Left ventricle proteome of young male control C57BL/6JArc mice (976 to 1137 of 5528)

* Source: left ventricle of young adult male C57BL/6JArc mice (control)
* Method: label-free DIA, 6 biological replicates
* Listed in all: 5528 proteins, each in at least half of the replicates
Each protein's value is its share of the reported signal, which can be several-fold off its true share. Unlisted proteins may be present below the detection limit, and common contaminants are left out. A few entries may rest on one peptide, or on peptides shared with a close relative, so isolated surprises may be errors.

{"symbol": "Pdk3", "protein": "[Pyruvate dehydrogenase (acetyl-transferring)] kinase isozyme 3, mitochondrial", "share (ppm)": 84}
{"symbol": "Capns1", "protein": "Calpain small subunit 1", "share (ppm)": 84}
{"symbol": "Maoa", "protein": "Amine oxidase [flavin-containing] A", "share (ppm)": 83}
{"symbol": "Acox1", "protein": "Peroxisomal acyl-coenzyme A oxidase 1", "share (ppm)": 83}
{"symbol": "Usp14", "protein": "Ubiquitin carboxyl-terminal hydrolase 14", "share (ppm)": 83}
{"symbol": "Ppp2r2a", "protein": "Serine/threonine-protein phosphatase 2A 55 kDa regulatory subunit B alpha isoform", "share (ppm)": 83}
{"symbol": "Pura", "protein": "Transcriptional activator protein Pur-alpha", "share (ppm)": 82}
{"symbol": "Tcp1", "protein": "T-complex protein 1 subunit alpha", "share (ppm)": 82}
{"symbol": "Pfn2", "protein": "Profilin-2", "share (ppm)": 82}
{"symbol": "Psmb3", "protein": "Proteasome subunit beta type-3", "share (ppm)": 82}
{"symbol": "Rbpms", "protein": "RNA-binding protein with multiple splicing", "share (ppm)": 82}
{"symbol": "Surf4", "protein": "Surfeit locus protein 4", "share (ppm)": 82}
{"symbol": "Ywhaq", "protein": "14-3-3 protein theta", "share (ppm)": 82}
{"symbol": "Prkaca", "protein": "cAMP-dependent protein kinase catalytic subunit alpha", "share (ppm)": 82}
{"symbol": "Psmb4", "protein": "Proteasome subunit beta type-4", "share (ppm)": 82}
{"symbol": "Rab21", "protein": "Ras-related protein Rab-21", "share (ppm)": 82}
{"symbol": "Perm1", "protein": "PGC-1 and ERR-induced regulator in muscle protein 1", "share (ppm)": 82}
{"symbol": "Fermt2", "protein": "Fermitin family homolog 2", "share (ppm)": 82}
{"symbol": "Ctnnb1", "protein": "Catenin beta-1", "share (ppm)": 82}
{"symbol": "Mrpl38", "protein": "Large ribosomal subunit protein mL38", "share (ppm)": 81}
{"symbol": "Unc45b", "protein": "Protein unc-45 homolog B", "share (ppm)": 81}
{"symbol": "Arpc2", "protein": "Actin-related protein 2/3 complex subunit 2", "share (ppm)": 81}
{"symbol": "Psmd1", "protein": "26S proteasome non-ATPase regulatory subunit 1", "share (ppm)": 81}
{"symbol": "Atpaf1", "protein": "ATP synthase mitochondrial F1 complex assembly factor 1", "share (ppm)": 81}
{"symbol": "Alad", "protein": "Delta-aminolevulinic acid dehydratase", "share (ppm)": 81}
{"symbol": "Clic1", "protein": "Chloride intracellular channel protein 1", "share (ppm)": 81}
{"symbol": "Syncrip", "protein": "Heterogeneous nuclear ribonucleoprotein Q", "share (ppm)": 81}
{"symbol": "Prps1", "protein": "Ribose-phosphate pyrophosphokinase 1", "share (ppm)": 80}
{"symbol": "Hnrnpm", "protein": "Heterogeneous nuclear ribonucleoprotein M", "share (ppm)": 80}
{"symbol": "Rras", "protein": "Ras-related protein R-Ras", "share (ppm)": 80}
{"symbol": "Cct6a", "protein": "T-complex protein 1 subunit zeta", "share (ppm)": 80}
{"symbol": "Cluh", "protein": "Clustered mitochondria protein homolog", "share (ppm)": 80}
{"symbol": "Nfs1", "protein": "Cysteine desulfurase", "share (ppm)": 80}
{"symbol": "Mtap", "protein": "S-methyl-5'-thioadenosine phosphorylase", "share (ppm)": 80}
{"symbol": "Map1lc3a", "protein": "Microtubule-associated protein 1 light chain 3 alpha", "share (ppm)": 80}
{"symbol": "Dsg2", "protein": "Desmoglein-2", "share (ppm)": 80}
{"symbol": "Ucp3", "protein": "Putative mitochondrial transporter UCP3", "share (ppm)": 80}
{"symbol": "Psmb2", "protein": "Proteasome subunit beta type-2", "share (ppm)": 79}
{"symbol": "Ap1b1", "protein": "AP-1 complex subunit beta-1", "share (ppm)": 79}
{"symbol": "Tmem160", "protein": "Transmembrane protein 160", "share (ppm)": 79}
{"symbol": "Coro6", "protein": "Coronin-6", "share (ppm)": 78}
{"symbol": "Mecr", "protein": "Enoyl-[acyl-carrier-protein] reductase, mitochondrial", "share (ppm)": 78}
{"symbol": "Mmaa", "protein": "Methylmalonic aciduria type A homolog, mitochondrial", "share (ppm)": 78}
{"symbol": "Acyp1", "protein": "Acylphosphatase-1", "share (ppm)": 78}
{"symbol": "Srsf1", "protein": "Serine/arginine-rich splicing factor 1", "share (ppm)": 78}
{"symbol": "Rpl24", "protein": "Large ribosomal subunit protein eL24", "share (ppm)": 77}
{"symbol": "Lama4", "protein": "Laminin subunit alpha-4", "share (ppm)": 77}
{"symbol": "Crocc", "protein": "Rootletin", "share (ppm)": 77}
{"symbol": "Mtch1", "protein": "Mitochondrial carrier homolog 1", "share (ppm)": 77}
{"symbol": "Acy3", "protein": "N-acyl-aromatic-L-amino acid amidohydrolase (carboxylate-forming)", "share (ppm)": 77}
{"symbol": "Nt5dc3", "protein": "5'-nucleotidase domain-containing protein 3", "share (ppm)": 77}
{"symbol": "Popdc1", "protein": "Popeye domain-containing protein 1", "share (ppm)": 77}
{"symbol": "Trdn", "protein": "Triadin", "share (ppm)": 77}
{"symbol": "Speg", "protein": "Striated muscle-specific serine/threonine-protein kinase", "share (ppm)": 76}
{"symbol": "Rab18", "protein": "Ras-related protein Rab-18", "share (ppm)": 76}
{"symbol": "Sypl1", "protein": "Synaptophysin-like protein 1", "share (ppm)": 76}
{"symbol": "Rad23b", "protein": "UV excision repair protein RAD23 homolog B", "share (ppm)": 76}
{"symbol": "Osbp", "protein": "Oxysterol-binding protein 1", "share (ppm)": 76}
{"symbol": "Golph3l", "protein": "Golgi phosphoprotein 3-like", "share (ppm)": 76}
{"symbol": "Nudt7", "protein": "Peroxisomal coenzyme A diphosphatase NUDT7", "share (ppm)": 76}
{"symbol": "Oxsm", "protein": "3-oxoacyl-[acyl-carrier-protein] synthase, mitochondrial", "share (ppm)": 75}
{"symbol": "Ahsa1", "protein": "Activator of 90 kDa heat shock protein ATPase homolog 1", "share (ppm)": 75}
{"symbol": "Pdk1", "protein": "[Pyruvate dehydrogenase (acetyl-transferring)] kinase isozyme 1, mitochondrial", "share (ppm)": 75}
{"symbol": "Pptc7", "protein": "Protein phosphatase PTC7 homolog", "share (ppm)": 75}
{"symbol": "Map3k20", "protein": "Mitogen-activated protein kinase kinase kinase 20", "share (ppm)": 75}
{"symbol": "Pls3", "protein": "Plastin-3", "share (ppm)": 75}
{"symbol": "Vat1", "protein": "Synaptic vesicle membrane protein VAT-1 homolog", "share (ppm)": 75}
{"symbol": "Pcbp2", "protein": "Poly(rC)-binding protein 2", "share (ppm)": 75}
{"symbol": "Cltb", "protein": "Clathrin light chain B", "share (ppm)": 74}
{"symbol": "Tmx4", "protein": "Thioredoxin-related transmembrane protein 4", "share (ppm)": 74}
{"symbol": "Dynlrb1", "protein": "Dynein light chain roadblock-type 1", "share (ppm)": 74}
{"symbol": "Aco1", "protein": "Cytoplasmic aconitate hydratase", "share (ppm)": 74}
{"symbol": "Sco1", "protein": "Protein SCO1 homolog, mitochondrial", "share (ppm)": 74}
{"symbol": "Mrpl58", "protein": "Large ribosomal subunit protein mL62", "share (ppm)": 74}
{"symbol": "Hagh", "protein": "Hydroxyacylglutathione hydrolase, mitochondrial", "share (ppm)": 74}
{"symbol": "Psmd3", "protein": "26S proteasome non-ATPase regulatory subunit 3", "share (ppm)": 74}
{"symbol": "Gars1", "protein": "Glycine--tRNA ligase", "share (ppm)": 74}
{"symbol": "Rpl3l", "protein": "Large ribosomal subunit protein uL3-like", "share (ppm)": 73}
{"symbol": "Glrx5", "protein": "Glutaredoxin-related protein 5, mitochondrial", "share (ppm)": 73}
{"symbol": "Itih1", "protein": "Inter-alpha-trypsin inhibitor heavy chain H1", "share (ppm)": 73}
{"symbol": "Col4a2", "protein": "Collagen alpha-2(IV) chain", "share (ppm)": 73}
{"symbol": "Prkar2a", "protein": "cAMP-dependent protein kinase type II-alpha regulatory subunit", "share (ppm)": 73}
{"symbol": "Ptgds", "protein": "Prostaglandin-H2 D-isomerase", "share (ppm)": 73}
{"symbol": "Timmdc1", "protein": "Complex I assembly factor TIMMDC1, mitochondrial", "share (ppm)": 73}
{"symbol": "Rpl32", "protein": "Large ribosomal subunit protein eL32", "share (ppm)": 73}
{"symbol": "Dtna", "protein": "Dystrobrevin alpha", "share (ppm)": 73}
{"symbol": "Ephx1", "protein": "Epoxide hydrolase 1", "share (ppm)": 73}
{"symbol": "Tst", "protein": "Thiosulfate sulfurtransferase", "share (ppm)": 73}
{"symbol": "Sart1", "protein": "U4/U6.U5 tri-snRNP-associated protein 1", "share (ppm)": 73}
{"symbol": "Mfn1", "protein": "Mitofusin-1", "share (ppm)": 73}
{"symbol": "Dhodh", "protein": "Dihydroorotate dehydrogenase (quinone), mitochondrial", "share (ppm)": 73}
{"symbol": "Pa2g4", "protein": "Proliferation-associated protein 2G4", "share (ppm)": 72}
{"symbol": "Psmb5", "protein": "Proteasome subunit beta type-5", "share (ppm)": 72}
{"symbol": "Tpm4", "protein": "Tropomyosin alpha-4 chain", "share (ppm)": 71}
{"symbol": "Dut", "protein": "Deoxyuridine 5'-triphosphate nucleotidohydrolase", "share (ppm)": 71}
{"symbol": "Xdh", "protein": "Xanthine dehydrogenase/oxidase", "share (ppm)": 71}
{"symbol": "Calu", "protein": "Calumenin", "share (ppm)": 71}
{"symbol": "Chmp4b", "protein": "Charged multivesicular body protein 4b", "share (ppm)": 71}
{"symbol": "Ciao3", "protein": "Cytosolic iron-sulfur assembly component 3", "share (ppm)": 71}
{"symbol": "Isoc1", "protein": "Isochorismatase domain-containing protein 1", "share (ppm)": 71}
{"symbol": "Ufd1", "protein": "Ubiquitin recognition factor in ER-associated degradation protein 1", "share (ppm)": 71}
{"symbol": "Dysf", "protein": "Dysferlin", "share (ppm)": 71}
{"symbol": "Hspa4l", "protein": "Heat shock 70 kDa protein 4L", "share (ppm)": 71}
{"symbol": "S100a13", "protein": "Protein S100-A13", "share (ppm)": 71}
{"symbol": "Ppp1r12b", "protein": "Protein phosphatase 1 regulatory subunit 12B", "share (ppm)": 71}
{"symbol": "Lims1", "protein": "LIM and senescent cell antigen-like-containing domain protein 1", "share (ppm)": 71}
{"symbol": "Hmgn2", "protein": "Non-histone chromosomal protein HMG-17", "share (ppm)": 70}
{"symbol": "Kyat1", "protein": "Kynurenine--oxoglutarate transaminase 1", "share (ppm)": 70}
{"symbol": "Arpc5l", "protein": "Actin-related protein 2/3 complex subunit 5-like protein", "share (ppm)": 70}
{"symbol": "Tom1l2", "protein": "TOM1-like protein 2", "share (ppm)": 70}
{"symbol": "F2", "protein": "Prothrombin", "share (ppm)": 70}
{"symbol": "Tmem109", "protein": "Voltage-gated monoatomic cation channel TMEM109", "share (ppm)": 70}
{"symbol": "Timm10", "protein": "Mitochondrial import inner membrane translocase subunit Tim10", "share (ppm)": 70}
{"symbol": "Xirp1", "protein": "Xin actin-binding repeat-containing protein 1", "share (ppm)": 69}
{"symbol": "Psmd9", "protein": "26S proteasome non-ATPase regulatory subunit 9", "share (ppm)": 69}
{"symbol": "Oplah", "protein": "5-oxoprolinase", "share (ppm)": 69}
{"symbol": "Psmd7", "protein": "26S proteasome non-ATPase regulatory subunit 7", "share (ppm)": 69}
{"symbol": "Aldh7a1", "protein": "Alpha-aminoadipic semialdehyde dehydrogenase", "share (ppm)": 69}
{"symbol": "Prpf8", "protein": "Pre-mRNA-processing-splicing factor 8", "share (ppm)": 69}
{"symbol": "Mrpl37", "protein": "Large ribosomal subunit protein mL37", "share (ppm)": 69}
{"symbol": "Parvb", "protein": "Beta-parvin", "share (ppm)": 69}
{"symbol": "F13a1", "protein": "Coagulation factor XIII A chain", "share (ppm)": 69}
{"symbol": "Clic4", "protein": "Chloride intracellular channel protein 4", "share (ppm)": 69}
{"symbol": "Txlnb", "protein": "Beta-taxilin", "share (ppm)": 69}
{"symbol": "Mtarc2", "protein": "Mitochondrial amidoxime reducing component 2", "share (ppm)": 69}
{"symbol": "Lclat1", "protein": "Lysocardiolipin acyltransferase 1", "share (ppm)": 68}
{"symbol": "Acacb", "protein": "Acetyl-CoA carboxylase 2", "share (ppm)": 68}
{"symbol": "Pdcd6ip", "protein": "Programmed cell death 6-interacting protein", "share (ppm)": 68}
{"symbol": "Gnas", "protein": "Guanine nucleotide-binding protein G(s) subunit alpha isoforms short", "share (ppm)": 68}
{"symbol": "Eif3k", "protein": "Eukaryotic translation initiation factor 3 subunit K", "share (ppm)": 68}
{"symbol": "Prep", "protein": "Prolyl endopeptidase", "share (ppm)": 68}
{"symbol": "Dhdh", "protein": "Trans-1,2-dihydrobenzene-1,2-diol dehydrogenase", "share (ppm)": 68}
{"symbol": "Wdsub1", "protein": "WD repeat, SAM and U-box domain-containing protein 1", "share (ppm)": 68}
{"symbol": "Chchd7", "protein": "Coiled-coil-helix-coiled-coil-helix domain-containing protein 7", "share (ppm)": 68}
{"symbol": "Ttc38", "protein": "Tetratricopeptide repeat protein 38", "share (ppm)": 68}
{"symbol": "Mthfd1", "protein": "C-1-tetrahydrofolate synthase, cytoplasmic", "share (ppm)": 68}
{"symbol": "Atic", "protein": "Bifunctional purine biosynthesis protein ATIC", "share (ppm)": 68}
{"symbol": "Rpl9", "protein": "Large ribosomal subunit protein uL6", "share (ppm)": 68}
{"symbol": "Akr1a1", "protein": "Aldo-keto reductase family 1 member A1", "share (ppm)": 67}
{"symbol": "Lasp1", "protein": "LIM and SH3 domain protein 1", "share (ppm)": 67}
{"symbol": "Mapre2", "protein": "Microtubule-associated protein RP/EB family member 2", "share (ppm)": 67}
{"symbol": "Psmc1", "protein": "26S proteasome regulatory subunit 4", "share (ppm)": 67}
{"symbol": "Cap2", "protein": "Adenylyl cyclase-associated protein 2", "share (ppm)": 67}
{"symbol": "Gcsh", "protein": "Glycine cleavage system H protein, mitochondrial", "share (ppm)": 67}
{"symbol": "Dnajc19", "protein": "Mitochondrial import inner membrane translocase subunit TIM14", "share (ppm)": 67}
{"symbol": "Ddx39b", "protein": "Spliceosome RNA helicase Ddx39b", "share (ppm)": 67}
{"symbol": "Adsl", "protein": "Adenylosuccinate lyase", "share (ppm)": 67}
{"symbol": "Acad11", "protein": "Acyl-CoA dehydrogenase family member 11", "share (ppm)": 67}
{"symbol": "Ppp3ca", "protein": "Protein phosphatase 3 catalytic subunit alpha", "share (ppm)": 67}
{"symbol": "Iscu", "protein": "Iron-sulfur cluster assembly enzyme ISCU", "share (ppm)": 66}
{"symbol": "Bola1", "protein": "BolA-like protein 1", "share (ppm)": 66}
{"symbol": "QNG1", "protein": "Queuosine 5'-phosphate N-glycosylase/hydrolase", "share (ppm)": 66}
{"symbol": "Top1", "protein": "DNA topoisomerase 1", "share (ppm)": 66}
{"symbol": "Sirt3", "protein": "NAD-dependent protein deacetylase sirtuin-3", "share (ppm)": 66}
{"symbol": "Pmm2", "protein": "Phosphomannomutase 2", "share (ppm)": 66}
{"symbol": "Sfpq", "protein": "Splicing factor, proline- and glutamine-rich", "share (ppm)": 66}
{"symbol": "Mtres1", "protein": "Mitochondrial transcription rescue factor 1", "share (ppm)": 66}
{"symbol": "Map2k1", "protein": "Dual specificity mitogen-activated protein kinase kinase 1", "share (ppm)": 66}
{"symbol": "Fus", "protein": "RNA-binding protein FUS", "share (ppm)": 66}
{"symbol": "Pcbd2", "protein": "Pterin-4-alpha-carbinolamine dehydratase 2", "share (ppm)": 66}
{"symbol": "Otub1", "protein": "Ubiquitin thioesterase OTUB1", "share (ppm)": 66}
{"symbol": "Nid2", "protein": "Nidogen-2", "share (ppm)": 65}